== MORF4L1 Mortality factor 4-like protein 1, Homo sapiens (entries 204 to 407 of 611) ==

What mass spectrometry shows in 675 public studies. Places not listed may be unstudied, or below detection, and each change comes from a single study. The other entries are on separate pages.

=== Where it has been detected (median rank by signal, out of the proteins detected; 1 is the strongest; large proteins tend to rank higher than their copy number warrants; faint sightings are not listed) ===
TT cells [no. 3300 of 8100 (1 study)]
cultured cancer cells [no. 3400 of 8300 (1 study)]
BT-549 cells [no. 3100 of 7000 (3 studies, 2200 to 3800)]
luminal progenitor cells [no. 2800 of 5800 (1 study)]
BT-20 cells [no. 2900 of 6000 (2 studies, 2500 to 3300)]
HK-2 cells [no. 2500 of 4600 (2 studies, 1900 to 3100)]
CD4+ T cells [no. 3300 of 7700 (2 studies, 1900 to 4700)]
LM3 cells [no. 2700 of 5300 (1 study)]
SEM cells [no. 3400 of 8100 (1 study)]
OPM-2 cells [no. 3400 of 8100 (1 study)]
iPSC-derived retinal pigment epithelium [no. 3200 of 7600 (1 study)]
IGROV1 cells [no. 2700 of 5200 (1 study)]
HMy2.C1R cells [no. 3300 of 7700 (1 study)]
HUVEC-CS cells [no. 2900 of 5900 (1 study)]
pancreatic cancer cell lines [no. 2200 of 3500 (1 study)]
A2780 cells [no. 3200 of 7300 (3 studies, 2800 to 4200)]
A549 cells [no. 3200 of 6900 (21 studies, middle half 2500 to 3500)]
soleus muscle [no. 2900 of 5800 (1 study)]
induced neurons [no. 3000 of 6400 (3 studies, 1200 to 4400)]
Ishikawa cells [no. 3100 of 6800 (1 study)]
PC-3 cells [no. 3300 of 7500 (5 studies, 1500 to 4200)]
SaOS-2 cells [no. 3200 of 7000 (1 study)]
iPS cells [no. 2500 of 4300 (3 studies, 1700 to 2700)]
U251 cells [no. 3100 of 6600 (2 studies, 2300 to 3900)]
T24 cells [no. 3400 of 7700 (2 studies, 2100 to 4700)]
SeAx cells [no. 2300 of 3500 (1 study)]
low-grade serous ovarian carcinoma cell lines [no. 2800 of 5500 (1 study)]
WaGa cells (Homo sapiens with Merkel cell polyomavirus) [no. 2500 of 4200 (1 study)]
NB1 cells [no. 3500 of 8300 (2 studies, 3200 to 3800)]
SW1990 cells [no. 3300 of 7000 (1 study)]
SK-BR-3 cells [no. 2900 of 5600 (1 study)]
MM.1S cells [no. 3000 of 5900 (3 studies, 2400 to 3700)]
ABC-1 cells [no. 2300 of 3300 (1 study)]
ALL-SIL cells [no. 2200 of 3300 (1 study)]
retinal pigment epithelium [no. 3300 of 7100 (1 study)]
ovarian clear cell carcinoma cells [no. 3100 of 6100 (1 study)]
PeTa cells [no. 2400 of 3700 (1 study)]
1BR3-hTERT cells [no. 3400 of 7400 (1 study)]
HSMM-C3 cells [no. 2500 of 4100 (1 study)]
HPAC cells [no. 3100 of 6100 (1 study)]
iPSC-derived midbrain progenitor cells [no. 3200 of 6700 (1 study)]
PNT1A cells [no. 2900 of 5300 (1 study)]
CD34+ hematopoietic stem/progenitor cells [no. 3300 of 7000 (1 study)]
patient-derived glioblastoma cells [no. 2600 of 4100 (1 study)]
HaCaT cells (Homo sapiens with Human alphaherpesvirus 1) [no. 3000 of 5800 (1 study)]
U-87 MG cells [no. 3600 of 7900 (2 studies, 3300 to 3900)]
MDA-MB-468 cells [no. 3300 of 6700 (3 studies, 2800 to 4200)]
LS1034 cells [no. 3600 of 7900 (1 study)]
A549-ACE2 cells [no. 3000 of 5700 (3 studies, 1700 to 4100)]
lentoid bodies [no. 3700 of 8700 (1 study)]
UM-UC-3 cells [no. 2900 of 5200 (1 study)]
A549 cells (Homo sapiens with Human adenovirus C serotype 5) [no. 3000 of 5600 (1 study)]
BT-474 cells [no. 3000 of 5600 (3 studies, 1800 to 4300)]
melanoma [no. 3500 of 7400 (2 studies, 3400 to 3500)]
HEK293 Flp-In cells [no. 3700 of 8400 (1 study)]
kidney organoids [no. 2600 of 4200 (1 study)]
MIA PaCa-2 cells [no. 3200 of 6100 (6 studies, 2600 to 3500)]
monocyte-derived macrophages [no. 3200 of 6300 (2 studies, 2800 to 3600)]
A673 cells [no. 3100 of 5900 (2 studies, 2800 to 3400)]
Ewing sarcoma cells [no. 3500 of 7300 (1 study)]
hematopoietic stem cells [no. 2400 of 3500 (1 study)]
KMS-34 cells [no. 2800 of 4700 (1 study)]
iPSC-derived cardioids [no. 2800 of 4600 (1 study)]
cortical organoids [no. 2900 of 4900 (3 studies, 2700 to 3200)]
H1299 cells [no. 3600 of 7500 (2 studies, 2700 to 4400)]
cervical squamous cell carcinoma cells [no. 3300 of 6300 (1 study)]
skin fibroblasts [no. 3400 of 6800 (2 studies, 3200 to 3700)]
A549-ACE2 cells (Homo sapiens with Severe acute respiratory syndrome-related coronavirus) [no. 3100 of 5700 (1 study)]
mammary epithelial and breast cancer cell lines [no. 2700 of 4300 (1 study)]
OV81.2 cells [no. 3500 of 7200 (1 study)]
Huh7 xenograft tumor (Homo sapiens with Mus musculus) [no. 2800 of 4400 (1 study)]
pericytes [no. 3400 of 6500 (1 study)]
peripheral blood leukocytes [no. 2700 of 4100 (1 study)]
pluripotent stem cell-derived neurons [no. 2700 of 4100 (1 study)]
MCF10A cells [no. 3600 of 7300 (4 studies, 3000 to 4600)]
RD cells [no. 3700 of 7700 (2 studies, 3300 to 4100)]
HFFF2 cells (Homo sapiens with Human betaherpesvirus 5) [no. 3500 of 6800 (1 study)]
tumor pericytes [no. 3200 of 5600 (1 study)]
SNU-423 cells [no. 3400 of 6600 (1 study)]
head and neck squamous cell carcinoma tumor [no. 4100 of 9200 (1 study)]
pericytes (Homo sapiens with Severe acute respiratory syndrome coronavirus 2) [no. 3400 of 6500 (1 study)]
451Lu cells [no. 2700 of 4000 (1 study)]
lung microvascular endothelial cells [no. 2900 of 4600 (1 study)]
iPSC-derived myoblasts [no. 3200 of 5700 (1 study)]
pericytes (Homo sapiens with Human immunodeficiency virus 1 with Severe acute respiratory syndrome coronavirus 2) [no. 3500 of 6500 (1 study)]
MKL-1 cells (Homo sapiens with Merkel cell polyomavirus) [no. 2700 of 3900 (1 study)]
H460 cells [no. 3500 of 6500 (1 study)]
SH-SY5Y cells [no. 3700 of 7500 (11 studies, middle half 3300 to 3900)]
A549 cells (Homo sapiens with Severe acute respiratory syndrome coronavirus 2) [no. 3300 of 6000 (2 studies, 2700 to 3900)]
ES-2 cells [no. 3000 of 4800 (1 study)]
H4 cells [no. 3100 of 5100 (1 study)]
Panc-1 cells [no. 3500 of 6600 (5 studies, 2100 to 3800)]
KURAMOCHI cells [no. 3100 of 5100 (1 study)]
SCC13 cells [no. 2900 of 4400 (1 study)]
THP-1 cells (Homo sapiens with Semliki Forest virus) [no. 3100 of 4900 (1 study)]
HFFF2 cells [no. 3600 of 6700 (1 study)]
A549 cells (Homo sapiens with Influenza B virus) [no. 3200 of 5300 (1 study)]
HepAD38 cells [no. 2900 of 4400 (1 study)]
colorectal cancer organoids [no. 3500 of 6300 (2 studies, 3400 to 3500)]
cancer-associated fibroblasts [no. 3600 of 6700 (2 studies, 2800 to 4400)]
RPTEC/TERT1 cells [no. 2800 of 4000 (1 study)]
AGS cells [no. 3200 of 5300 (3 studies, 3200 to 3700)]
bladder cancer cell lines [no. 3100 of 4900 (1 study)]
CD34+ bone marrow cells [no. 2900 of 4100 (1 study)]
iPSC-derived microglia [no. 3700 of 6700 (2 studies, 3300 to 4000)]
peripheral blood mononuclear cells [no. 3500 of 6300 (2 studies, 3000 to 4000)]
N/TERT-1 keratinocytes [no. 3700 of 6900 (1 study)]
osteosarcoma cells [no. 3800 of 7100 (1 study)]
OVSAHO cells [no. 3200 of 5000 (1 study)]
tumor [no. 3600 of 6200 (1 study)]
Panc 10.05 cells [no. 3300 of 5500 (1 study)]
THP-1 macrophages (Homo sapiens with Vaccinia virus) [no. 3800 of 7200 (1 study)]
RPE-1 cells [no. 3100 of 4600 (1 study)]
MelJuSo cells [no. 3200 of 5000 (2 studies, 2400 to 4100)]
JJN-3 cells [no. 4200 of 8400 (1 study)]
A431 cells [no. 4100 of 8000 (2 studies, 2900 to 5200)]
THP-1 macrophages [no. 3400 of 5500 (5 studies, 2400 to 3800)]
EGI-1 cells [no. 3500 of 5800 (1 study)]
renal proximal tubular epithelial cells (Homo sapiens with BK polyomavirus) [no. 4000 of 7500 (1 study)]
giant cell tumor of bone cells [no. 3800 of 7000 (1 study)]
MEG-01 cells [no. 3900 of 7300 (2 studies, 2900 to 4900)]
SK-MEL-28 cells [no. 4800 of 11000 (1 study)]
HUVEC [no. 4200 of 8500 (3 studies, 3800 to 4400)]
NCI-H929 cells [no. 4200 of 8500 (1 study)]
liver sinusoidal endothelial cells [no. 3800 of 6800 (1 study)]
fibroblasts [no. 4000 of 7300 (3 studies, 2500 to 4200)]
telencephalic organoids [no. 3600 of 5900 (1 study)]
fibroblasts (Homo sapiens with Murine respirovirus) [no. 4000 of 7300 (1 study)]
pancreatic cancer cells [no. 3900 of 7000 (2 studies, 3000 to 4800)]
SK-OV-3 cells [no. 3300 of 4900 (1 study)]
U1 cells (Homo sapiens with Human immunodeficiency virus 1) [no. 3700 of 6400 (1 study)]
breast [no. 3600 of 5900 (1 study)]
DKFZ-BT66 cells [no. 3500 of 5700 (1 study)]
GSC456 glioblastoma stem cells [no. 3900 of 7000 (1 study)]
neutrophils [no. 3300 of 5000 (1 study)]
MRC-5 cells (Homo sapiens with Simian adenovirus Y25 with Severe acute respiratory syndrome coronavirus 2) [no. 3600 of 5900 (1 study)]
HEK293T cells (Homo sapiens with Severe acute respiratory syndrome coronavirus 2) [no. 3400 of 5200 (1 study)]
iPSC-derived cortical neurons [no. 3500 of 5500 (2 studies, 3200 to 3800)]
microglia [no. 4100 of 7200 (1 study)]
blood neutrophils [no. 3400 of 5000 (1 study)]
mesangial cells [no. 4000 of 6800 (1 study)]
VL-17A cells [no. 3800 of 6100 (1 study)]
synovial membrane [no. 4000 of 7000 (1 study)]
cultured breast cell line [no. 4000 of 6900 (1 study)]
HFFF-TERT fibroblasts (Homo sapiens with Human betaherpesvirus 5) [no. 4000 of 7000 (2 studies, 3800 to 4200)]
renal proximal tubular epithelial cells [no. 4200 of 7500 (1 study)]
AsPC-1 cells [no. 4000 of 6700 (1 study)]
PSN1 cells [no. 4600 of 8900 (1 study)]
EBC-1 cells [no. 4100 of 7100 (1 study)]
valve interstitial cells [no. 4200 of 7600 (1 study)]
iPSC-derived neurons [no. 4000 of 6900 (5 studies, 1600 to 4300)]
pancreatic tumor [no. 4400 of 8200 (2 studies, 4200 to 4600)]
H441 cells [no. 4300 of 7700 (2 studies, 4000 to 4600)]
MRC-5 cells [no. 3800 of 5900 (1 study)]
LS180 cells [no. 5100 of 11000 (1 study)]
colon organoids [no. 4200 of 7500 (1 study)]
mesenchymal stem cells [no. 4200 of 7200 (2 studies, 4000 to 4300)]
fibroblasts (Homo sapiens with human cytomegalovirus) [no. 4000 of 6600 (1 study)]
LGG275 astrocytoma cells [no. 3600 of 5300 (1 study)]
AMO-1 cells [no. 3600 of 5300 (1 study)]
aortic endothelial cells [no. 4600 of 8600 (1 study)]
OVCAR-3 cells [no. 4700 of 8700 (2 studies, 4000 to 5300)]
brain endothelial cells [no. 4600 of 8500 (1 study)]
umbilical vein endothelial cells [no. 4000 of 6200 (2 studies, 3800 to 4100)]
PEO1 cells [no. 4000 of 6300 (1 study)]
lung [no. 5000 of 9800 (2 studies, 4700 to 5400)]
LPS141 cells [no. 4100 of 6600 (1 study)]
medulloblastoma [no. 4500 of 7700 (2 studies, 3900 to 5100)]
LX-2 cells [no. 4400 of 7300 (2 studies, 4100 to 4600)]
SKOV3-IP1 cells [no. 4100 of 6300 (1 study)]
jejunal enteroids [no. 4200 of 6700 (1 study)]
astrocytes (Homo sapiens with Human immunodeficiency virus 1 with Severe acute respiratory syndrome coronavirus 2) [no. 3800 of 5600 (1 study)]
SK-MEL-2 cells [no. 4200 of 6600 (1 study)]
2-cell embryo [no. 4000 of 6100 (1 study)]
SW1463 cells [no. 4800 of 8600 (1 study)]
dermal fibroblasts [no. 4000 of 5900 (3 studies, 3600 to 5700)]
pancreatic neuroendocrine neoplasm [no. 4400 of 7000 (1 study)]
lung endothelial cells [no. 4800 of 8500 (1 study)]
ovarian tumor [no. 4700 of 8100 (2 studies, 4600 to 4900)]
BLM cells [no. 4600 of 7700 (1 study)]
bone marrow mesenchymal stem cells [no. 4400 of 7100 (1 study)]
kidney endothelial cells [no. 4900 of 8500 (1 study)]
hTERT RPE-1 cells [no. 4700 of 7800 (2 studies, 3900 to 5500)]
Ramos cells [no. 4300 of 6600 (3 studies, 3000 to 4500)]
Flp-In T-REx 293 cells [no. 4900 of 8300 (1 study)]
BJ-5ta cells [no. 4300 of 6400 (1 study)]
JHOC-5 cells [no. 4500 of 6900 (2 studies, 3200 to 5700)]
urothelial cells (Homo sapiens with BK polyomavirus) [no. 4700 of 7500 (1 study)]
endothelial colony forming cells [no. 5000 of 8300 (1 study)]
SK-MEL-147 cells [no. 4900 of 8000 (1 study)]
prostate cancer organoids [no. 4600 of 7100 (1 study)]
liver endothelial cells [no. 5100 of 8400 (1 study)]
cardiac endothelial cells [no. 5100 of 8400 (1 study)]
K029A cells [no. 4600 of 6600 (1 study)]
medulloblastoma tumor [no. 5100 of 8300 (1 study)]
placenta barrier model [no. 4800 of 7200 (1 study)]
urothelial cells [no. 5000 of 7500 (1 study)]
foreskin fibroblasts [no. 4900 of 7200 (1 study)]
blood outgrowth endothelial cells [no. 5300 of 8300 (1 study)]
osteoblasts [no. 4900 of 7100 (1 study)]
iPSC-derived macrophages [no. 6400 of 9100 (1 study)]
colorectal tumor [no. 6800 of 10000 (1 study)]

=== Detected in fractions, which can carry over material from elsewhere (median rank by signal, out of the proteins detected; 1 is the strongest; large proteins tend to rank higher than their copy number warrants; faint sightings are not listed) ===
BEAS-2B cells, nucleus [no. 340 of 3600 (1 study)]
HL-60 cells, nucleus [no. 440 of 1900 (1 study)]